Protein content of blood plasma from healthy human adults after ProteoMiner dynamic-range compression

EDTA plasma was drawn from healthy adults in their twenties, forties, and sixties or older, and the age groups are pooled here. Before digestion and isobaric-tag labelling, the plasma was passed over a combinatorial peptide-ligand bead library (ProteoMiner). This step reduces the dominance of the most abundant plasma proteins so that scarcer ones can be detected.

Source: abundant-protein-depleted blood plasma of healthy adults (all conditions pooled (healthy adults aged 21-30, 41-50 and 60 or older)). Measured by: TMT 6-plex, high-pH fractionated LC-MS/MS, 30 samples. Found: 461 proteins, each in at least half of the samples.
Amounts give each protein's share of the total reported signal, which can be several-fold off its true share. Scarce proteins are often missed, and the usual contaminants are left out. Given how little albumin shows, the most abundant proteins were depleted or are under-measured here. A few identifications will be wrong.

Symbol	Accession	Abundance (%)	Found in
ALB	P02768	6	30/30
HPX	P02790	4.2	30/30
CFH	P08603	3.6	30/30
CP	P00450	3.4	30/30
A2M	P01023	3.4	30/30
APOB	P04114	3.2	30/30
TF	P02787	3.2	30/30
GC	P02774	3.1	30/30
C4A	P0C0L4	2.9	30/30
CFB	P00751	2.3	30/30
APOA1	P02647	1.9	30/30
SERPINA3	P01011	1.8	30/30
KNG1	P01042	1.8	30/30
SERPINC1	P01008	1.7	30/30
C3	P01024	1.7	30/30
ITIH2	P19823	1.6	30/30
C5	P01031	1.5	30/30
ITIH4	Q14624	1.4	30/30
IGHG2	P01859	1.4	30/30
SERPINA1	P01009	1.4	30/30
FGA	P02671	1.4	30/30
IGHG1	P01857	1.3	30/30
ITIH1	P19827	1.3	30/30
FGB	P02675	1.2	30/30
SERPING1	P05155	1.2	30/30
PLG	P00747	0.97	30/30
HP	P00738	0.93	30/30
IGHM	P01871	0.93	30/30
AZGP1	P25311	0.91	30/30
APOH	P02749	0.91	30/30
AFM	P43652	0.91	30/30
IGHA1	P01876	0.89	30/30
FGG	P02679	0.85	30/30
C4BPA	P04003	0.84	30/30
C6	P13671	0.81	30/30
GSN	P06396	0.79	30/30
AHSG	P02765	0.79	30/30
VTN	P04004	0.73	30/30
F2	P00734	0.68	30/30
C7	P10643	0.67	30/30
TTR	P02766	0.64	30/30
CFI	P05156	0.64	30/30
KLKB1	P03952	0.64	30/30
IGKC	P01834	0.6	30/30
IGLC3/IGLC2	P0DOY3	0.59	30/30
SERPIND1	P05546	0.59	30/30
AMBP	P02760	0.56	30/30
APOA4	P06727	0.55	30/30
A1BG	P04217	0.53	30/30
FN1	P02751	0.53	30/30
IGHG3	P01860	0.52	30/30
SERPINF2	P08697	0.49	30/30
C1R	P00736	0.42	30/30
RBP4	P02753	0.41	30/30
HRG	P04196	0.41	30/30
SERPINF1	P36955	0.41	30/30
C9	P02748	0.4	30/30
C8A	P07357	0.4	30/30
LUM	P51884	0.38	30/30
AGT	P01019	0.36	30/30
ITIH3	Q06033	0.35	30/30
LRG1	P02750	0.33	30/30
SERPINA7	P05543	0.32	30/30
ECM1	Q16610	0.31	30/30
SERPINA4	P29622	0.31	30/30
APOA2	P02652	0.3	30/30
APOE	P02649	0.29	30/30
CLU	P10909	0.28	30/30
C1S	P09871	0.26	30/30
MST1/MST1L	P26927	0.25	30/30
CPN2	P22792	0.24	30/30
SERPINA6	P08185	0.23	30/30
IGHV3-7/IGHV3-21/IGHV3-48/…	P01780	0.23	30/30
F12	P00748	0.23	30/30
PRG4	Q92954	0.23	30/30
IGFALS	P35858	0.23	30/30
CD5L	O43866	0.23	30/30
BCHE	P06276	0.22	30/30
IGHG4	P01861	0.22	30/30
C8B	P07358	0.21	30/30
C1QB	P02746	0.21	30/30
ATRN	O75882	0.2	30/30
HGFAC	Q04756	0.19	30/30
C4B	P0C0L5	0.18	24/30
IGLL5/IGLC1	B9A064	0.18	30/30
ORM1	P02763	0.18	30/30
APCS	P02743	0.18	30/30
CLEC3B	P05452	0.17	30/30
PGLYRP2	Q96PD5	0.17	30/30
IGFBP3	P17936	0.17	30/30
C2	P06681	0.16	30/30
F11	P03951	0.16	30/30
CFP	P27918	0.16	30/30
FCGBP	Q9Y6R7	0.16	30/30
C8G	P07360	0.16	30/30
C1QC	P02747	0.15	30/30
F5	P12259	0.15	30/30
IGHV3-30-5/IGHV3-30/IGHV3-23	P0DP03	0.15	24/30
PZP	P20742	0.15	30/30
PROS1	P07225	0.15	30/30
C1QA	P02745	0.15	30/30
HABP2	Q14520	0.15	30/30
F10	P00742	0.15	30/30
C1RL	Q9NZP8	0.14	30/30
CNDP1	Q96KN2	0.14	30/30
C4BPB	P20851	0.14	30/30
GPLD1	P80108	0.14	30/30
SERPINA5	P05154	0.14	30/30
CFHR1	Q03591	0.13	30/30
VWF	P04275	0.13	30/30
FCN3	O75636	0.13	30/30
ORM2	P19652	0.13	30/30
GPX3	P22352	0.13	30/30
CPN1	P15169	0.13	30/30
DSP	P15924	0.12	30/30
FBLN1	P23142	0.12	30/30
PON1	P27169	0.12	30/30
HBB	P68871	0.12	30/30
SELL	P14151	0.11	30/30
SERPINA10	Q9UK55	0.11	30/30
BTD	P43251	0.11	30/30
F13A1	P00488	0.11	30/30
QSOX1	O00391	0.11	30/30
IGHV3-43D/IGHV3-9	P0DP04	0.11	30/30
ANPEP	P15144	0.1	30/30
TNXB	P22105	0.1	30/30
CPB2	Q96IY4	0.1	30/30
MBL2	P11226	0.098	30/30
CD163	Q86VB7	0.096	30/30
APOC2	P02655	0.094	30/30
APOC1	P02654	0.093	30/30
FETUB	Q9UGM5	0.093	30/30
APOD	P05090	0.09	30/30
CHL1	O00533	0.088	30/30
PI16	Q6UXB8	0.087	30/30
SELENOP	P49908	0.084	30/30
SAA4	P35542	0.083	30/30
SHBG	P04278	0.079	30/30
IGHV3OR16-12	A0A075B7B8	0.079	30/30
HSPA5	P11021	0.078	30/30
APOC3	P02656	0.077	30/30
LCP1	P13796	0.077	30/30
JCHAIN	P01591	0.076	30/30
LGALS3BP	Q08380	0.075	30/30
CA1	P00915	0.073	30/30
DBH	P09172	0.072	30/30
F13B	P05160	0.071	30/30
CFHR2	P36980	0.071	30/30
IGHV1-69	P01742	0.068	18/30
IGHD	P01880	0.068	30/30
APOL1	O14791	0.066	30/30
NCAM1	P13591	0.066	30/30
MRC1	P22897	0.064	30/30
IGHV3-72	A0A0B4J1Y9	0.063	24/30
CFHR5	Q9BXR6	0.062	30/30
PPBP	P02775	0.06	30/30
CST3	P01034	0.06	30/30
IGHV3OR16-9	A0A0B4J2B5	0.06	30/30
TGFBI	Q15582	0.06	30/30
IL1RAP	Q9NPH3	0.06	30/30
CD44	P16070	0.059	30/30
CNTN1	Q12860	0.058	30/30
PIGR	P01833	0.057	30/30
CRISP3	P54108	0.055	30/30
PTPRJ	Q12913	0.054	30/30
ACTG1/ACTB	P63261	0.052	30/30
CAT	P04040	0.052	30/30
IGHV1-2	P23083	0.051	30/30
VCAM1	P19320	0.051	30/30
IGKV4-1	P06312	0.049	30/30
GP1BA	P07359	0.048	30/30
IGHV3-15	A0A0B4J1V0	0.048	30/30
MCAM	P43121	0.048	30/30
S100A8	P05109	0.047	30/30
CD14	P08571	0.047	30/30
ABI3BP	Q7Z7G0	0.046	30/30
IGKV3D-11/IGKV3-11	A0A0A0MRZ8	0.046	30/30
IGLV2-8	P01709	0.046	30/30
LYZ	P61626	0.046	30/30
CFHR3	Q02985	0.046	30/30
IGLV3-10	A0A075B6K4	0.046	30/30
CACNA2D1	P54289	0.045	30/30
ADIPOQ	Q15848	0.044	30/30
IGHV5-51	A0A0C4DH38	0.044	30/30
CTBS	Q01459	0.044	30/30
LYVE1	Q9Y5Y7	0.044	30/30
VASN	Q6EMK4	0.043	30/30
CFD	P00746	0.043	30/30
IGLV8-61	A0A075B6I0	0.043	30/30
HSPG2	P98160	0.043	30/30
MASP1	P48740	0.042	30/30
LBP	P18428	0.042	30/30
COL6A3	P12111	0.04	30/30
IGHV6-1	A0A0B4J1U7	0.04	30/30
DPP4	P27487	0.04	30/30
IGLV1-51	P01701	0.04	30/30
PRDX2	P32119	0.04	30/30
IGHV3-35	A0A0C4DH35	0.039	30/30
IGFBP5	P24593	0.039	30/30
IGF2R	P11717	0.039	30/30
AOC3	Q16853	0.039	30/30
HBA1	P69905	0.039	30/30
MINPP1	Q9UNW1	0.038	30/30
GGH	Q92820	0.038	30/30
IGLV7-46	A0A075B6I9	0.038	18/30
IGHA2	P01877	0.038	30/30
PLXDC2	Q6UX71	0.038	30/30
PTGDS	P41222	0.036	30/30
MEGF8	Q7Z7M0	0.035	30/30
IGFBP2	P18065	0.034	30/30
JUP	P14923	0.034	30/30
CRP	P02741	0.033	30/30
IGHV3-49	A0A0A0MS15	0.033	30/30
BST1	Q10588	0.032	30/30
PTPRG	P23470	0.032	30/30
IGHV4-28	A0A0C4DH34	0.031	30/30
VNN1	O95497	0.031	30/30
PCOLCE	Q15113	0.031	30/30
LCAT	P04180	0.03	30/30
TFRC	P02786	0.03	30/30
ALDOA	P04075	0.03	30/30
IGLV2-23	P01705	0.03	30/30
APOC4	P55056	0.03	30/30
MAN1A1	P33908	0.029	30/30
IGLV3-9	A0A075B6K5	0.029	30/30
IGKV3D-20	A0A0C4DH25	0.029	30/30
ANG	P03950	0.028	30/30
IGF2	P01344	0.028	30/30
UBA52	Q49A90	0.028	30/30
LDHB	P07195	0.027	30/30
CDH13	P55290	0.027	30/30
ICAM1	P05362	0.027	30/30
S100A9	P06702	0.026	30/30
LAMP2	P13473	0.026	30/30
FUCA2	Q9BTY2	0.026	30/30
HPR	P00739	0.026	30/30
CR2	P20023	0.026	30/30
ALCAM	Q13740	0.025	30/30
ENG	P17813	0.024	30/30
ALDOB	P05062	0.024	30/30
CD93	Q9NPY3	0.024	30/30
PEPD	P12955	0.024	30/30
GAPDH	P04406	0.023	30/30
CTSD	P07339	0.023	30/30
CRTAC1	Q9NQ79	0.023	30/30
IGHV4-38-2/IGHV4-30-4/IGHV4-61/…	P0DP08	0.023	24/30
ICAM2	P13598	0.022	30/30
SLC3A2	P08195	0.022	30/30
PCYOX1	Q9UHG3	0.022	24/30
F9	P00740	0.022	30/30
FCGR3A/FCGR3B	P08637	0.022	24/30
COMP	P49747	0.022	30/30
SPP2	Q13103	0.021	30/30
PVR	P15151	0.02	30/30
HEG1	Q9ULI3	0.02	30/30
PF4/PF4V1	P02776	0.02	30/30
IGKV1-5	P01602	0.019	30/30
IGHV1OR15-1	A0A075B7D0	0.019	24/30
LTF	P02788	0.019	24/30
DEFA3/DEFA1	P59666	0.019	30/30
ADA2	Q9NZK5	0.019	30/30
NRP1	O14786	0.019	30/30
IGKV2-24/IGKV2D-24	A0A0C4DH68	0.018	30/30
IGLV3-19	P01714	0.018	30/30
IGLV1-47/IGLV1-44	P01700	0.017	30/30
TNC	P24821	0.017	30/30
EFEMP1	Q12805	0.017	30/30
PLTP	P55058	0.016	30/30
IGLV5-39/IGLV5-45/IGLV5-48	A0A0G2JS06	0.016	30/30
CD55	P08174	0.016	30/30
FBN1	P35555	0.016	30/30
NCAM2	O15394	0.015	30/30
OLFM1	Q99784	0.015	30/30
CD109	Q6YHK3	0.015	30/30
PROZ	P22891	0.014	24/30
DPEP2	Q9H4A9	0.014	24/30
CST6	Q15828	0.014	30/30
COL18A1	P39060	0.014	30/30
ACE	P12821	0.014	30/30
ENPEP	Q07075	0.014	30/30
APOM	O95445	0.014	24/30
NEO1	Q92859	0.014	30/30
SSC5D	A1L4H1	0.014	30/30
FUCA1	P04066	0.013	30/30
LPA	P08519	0.013	24/30
ASGR2	P07307	0.013	30/30
LRP1	Q07954	0.013	30/30
LAMP1	P11279	0.013	30/30
ITGB1	P05556	0.013	24/30
CBLN4	Q9NTU7	0.013	30/30
MARCO	Q9UEW3	0.013	30/30
CA2	P00918	0.013	24/30
CDH5	P33151	0.013	30/30
IGKV3D-15/IGKV3-15	A0A087WSY6	0.012	30/30
PKM	P14618	0.012	30/30
CPQ	Q9Y646	0.012	24/30
PODXL	O00592	0.012	24/30
ANXA2	H0YL33	0.011	24/30
GRN	P28799	0.011	30/30
SIRPA/SIRPB1	P78324	0.011	18/30
FGL2	Q14314	0.011	30/30
COL1A1	P02452	0.011	30/30
LCN2	P80188	0.011	30/30
PEBP4	Q96S96	0.011	30/30
KIT	P10721	0.011	24/30
IGFBP4	P22692	0.011	30/30
ENPP2	Q13822	0.01	30/30
FABP1	P07148	0.01	24/30
IGLV4-69	A0A075B6H9	0.01	24/30
FLT4	P35916	0.01	30/30
TIMP1	P01033	0.0098	18/30
CTSS	P25774	0.0098	24/30
RNASE1	P07998	0.0097	30/30
GSS	P48637	0.0097	24/30
SOD1	P00441	0.0096	23/30
ICAM3	P32942	0.0096	24/30
FGL1	Q08830	0.0092	18/30
AMY2B/AMY2A	P19961	0.0092	18/30
EGFR	P00533	0.0092	30/30
RNASE4	P34096	0.0091	30/30
IGFBP6	P24592	0.009	30/30
GSR	P00390	0.009	30/30
IGF1	P05019	0.009	30/30
CSF1R	P07333	0.0089	30/30
CADM1	Q9BY67	0.0089	24/30
IGHV1-46	P01743	0.0089	24/30
IGKV1-6/IGKV1-17	A0A0C4DH72	0.0089	24/30
INHBC	P55103	0.0088	24/30
GPNMB	Q14956	0.0088	24/30
IGKV6-21	A0A0C4DH24	0.0087	24/30
POSTN	Q15063	0.0087	26/30
PRDX1	Q06830	0.0086	18/30
CTSB	P07858	0.0086	30/30
SOD3	P08294	0.0085	30/30
HYOU1	Q9Y4L1	0.0084	30/30
CETP	P11597	0.0083	23/30
MMRN2	Q9H8L6	0.0083	30/30
PTPRS	Q13332	0.0083	30/30
NPC2	P61916	0.0082	24/30
ART3	Q13508	0.0081	24/30
TXN	P10599	0.008	24/30
SLC38A10	Q9HBR0	0.0079	30/30
IGHV2-26	A0A0B4J1V2	0.0079	24/30
UMOD	P07911	0.0078	24/30
B2M	P61769	0.0078	30/30
MSN	P26038	0.0078	30/30
E7ETN3	E7ETN3	0.0075	24/30
PTPRM	P28827	0.0075	30/30
IL6ST	P40189	0.0074	24/30
FGFR1	P11362	0.0072	30/30
LILRA3	Q8N6C8	0.0069	30/30
TALDO1	P37837	0.0069	24/30
CALR	P27797	0.0069	30/30
PTPRF	P10586	0.0067	24/30
IGHV3-73	A0A0B4J1V6	0.0066	18/30
GOLM1	Q8NBJ4	0.0065	24/30
IGLV2-18	A0A075B6J9	0.0065	30/30
CNTN3	Q9P232	0.0065	18/30
PROCR	Q9UNN8	0.0064	30/30
ADAMTSL4	Q6UY14	0.0064	30/30
THBS1	P07996	0.0062	30/30
CNTN4	Q8IWV2	0.0062	30/30
COL6A1	P12109	0.0062	18/30
SPINK5	Q9NQ38	0.0061	24/30
LSAMP	Q13449	0.006	30/30
IGKV6D-21/IGKV6D-41	A0A0A0MT36	0.0059	24/30
L1CAM	P32004	0.0059	30/30
SLPI	P03973	0.0059	24/30
TIE1	P35590	0.0058	30/30
BLMH	Q13867	0.0057	24/30
PROC	P04070	0.0057	18/30
MYOC	Q99972	0.0057	30/30
ICOSLG	O75144	0.0057	24/30
CTSZ	Q9UBR2	0.0056	18/30
SPARCL1	Q14515	0.0056	30/30
IGHV2-70D/IGHV2-70	A0A0C4DH43	0.0055	24/30
IGHV1-3	A0A0C4DH29	0.0055	30/30
IGFBP7	Q16270	0.0054	30/30
ERAP2	Q6P179	0.0054	24/30
MET	P08581	0.0053	24/30
ANGPTL3	Q9Y5C1	0.0053	24/30
OSMR	Q99650	0.0053	18/30
RECK	O95980	0.0052	30/30
MMRN1	Q13201	0.0052	30/30
FSTL1	Q12841	0.0051	24/30
MB	P02144	0.0051	18/30
THBS4	P35443	0.0051	24/30
EXTL2	Q9UBQ6	0.005	24/30
MSLN	Q13421	0.0049	18/30
PFN1	P07737	0.0049	24/30
LAMB1	P07942	0.0048	24/30
MMP2	P08253	0.0047	24/30
VCL	P18206	0.0047	18/30
CD59	P13987	0.0046	18/30
ATF6B	Q99941	0.0045	24/30
IGLC7	A0M8Q6	0.0045	30/30
MEGF9	Q9H1U4	0.0045	24/30
TIMP2	P16035	0.0044	18/30
B4GAT1	O43505	0.0044	24/30
ARG1	P05089	0.0043	24/30
IGKV2-30	P06310	0.0042	18/30
ALDOC	P09972	0.0042	24/30
IGKV3-20	P01619	0.0041	24/30
IGHV3-38	A0A0C4DH36	0.0039	18/30
FCGR2A/FCGR2C/FCGR2B	P12318	0.0039	19/30
TTN	Q8WZ42	0.0037	18/30
FAH	P16930	0.0036	18/30
CD248	Q9HCU0	0.0035	18/30
HBD	P02042	0.0035	24/30
IGLV3-25	P01717	0.0035	18/30
IL18BP	O95998	0.0034	18/30
F7	P08709	0.0034	27/30
IGLL1	P15814	0.0034	30/30
REG1A/REG1B	P05451	0.0034	18/30
PRCP	P42785	0.0034	24/30
NOTCH2	Q04721	0.0034	30/30
APOF	Q13790	0.0034	18/30
MASP2	O00187	0.0033	18/30
MRC2	Q9UBG0	0.0032	18/30
IGHV1-24	A0A0C4DH33	0.0032	30/30
IGLV7-43	P04211	0.0031	18/30
IGLV3-16	A0A075B6K0	0.0031	18/30
IGHV3-74	A0A0B4J1X5	0.0031	18/30
GSDMA	Q96QA5	0.003	24/30
LTA4H	P09960	0.003	18/30
GOT1	P17174	0.003	18/30
HLA-A	P04439	0.003	18/30
IGHE	P01854	0.0029	18/30
PRG2	P13727	0.0029	23/30
TPI1	P60174	0.0029	24/30
LYPD3	O95274	0.0029	24/30
GSTO1	P78417	0.0027	18/30
OAF	Q86UD1	0.0027	24/30
RARRES2	Q99969	0.0027	17/30
COL1A2	P08123	0.0027	18/30
TGOLN2	O43493	0.0026	24/30
CDHR5	Q9HBB8	0.0026	18/30
PLXND1	Q9Y4D7	0.0026	18/30
SELENBP1	Q13228	0.0025	24/30
CEACAM1	P13688	0.0024	18/30
MEGF10	Q96KG7	0.0024	18/30
PSMA4	P25789	0.0023	18/30
SOD2	P04179	0.0022	24/30
BASP1	P80723	0.0021	30/30
CTSF	Q9UBX1	0.002	18/30
H6PD	O95479	0.002	24/30
ROBO4	Q8WZ75	0.002	18/30
SEMA4B	Q9NPR2	0.002	18/30
PEAR1	Q5VY43	0.0019	18/30
NRCAM	Q92823	0.0018	18/30
FCGR3B	O75015	0.0017	23/30
ADGRF5	Q8IZF2	0.0016	18/30
MPO	P05164	0.0014	18/30
CILP2	Q8IUL8	0.0014	24/30
ERAP1	Q9NZ08	0.0013	18/30
NECTIN1	Q15223	0.0012	18/30
ADAMTS13	Q76LX8	0.0012	24/30
MAN2A2	P49641	0.0012	18/30
PGK1	P00558	0.0011	18/30
LGALS7	P47929	0.0009	18/30
FBP1	P09467	0.00082	20/30

The top of the list is made up of classical liver-secreted plasma proteins: albumin, hemopexin, transferrin, ceruloplasmin, apolipoproteins, serpins, inter-alpha-trypsin inhibitor chains, fibrinogen and many complement components, together with immunoglobulins. Because the bead-based enrichment compresses the concentration range, relative ranks do not reflect native plasma concentrations. For example, albumin still ranks first, and complement factor H and hemopexin rank above immunoglobulin G.